# Tc00.1047053508271.10, Phenylalanyl-tRNA synthetase, putative, Trypanosoma cruzi

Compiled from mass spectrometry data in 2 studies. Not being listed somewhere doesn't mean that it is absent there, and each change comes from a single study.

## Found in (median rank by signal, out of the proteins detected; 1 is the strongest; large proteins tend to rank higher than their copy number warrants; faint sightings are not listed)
  cultured cells — rank 590 of 1900 (1 study)
  cultured cells — rank 690 of 1900 (1 study)
  epimastigotes — rank 1600 of 7500 (1 study)
  amastigotes — rank 3200 of 4700 (1 study)